## Arginine ABC transporter permease protein ArtM (artM), Escherichia coli

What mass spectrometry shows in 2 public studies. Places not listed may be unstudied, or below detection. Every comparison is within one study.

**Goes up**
- norvaline added vs no addition, editing-deficient IleRS with clpB deletion, in Escherichia coli K-12 cells: 2.3-fold (n=4)
- norvaline added vs no addition, editing-deficient IleRS, in Escherichia coli K-12 cells: 2.2-fold (n=4)
- tolC ybjP double deletion vs wild type, stationary phase, in Escherichia coli BW25113 cells grown in Mueller Hinton broth, stationary phase: 1.6-fold (n=3)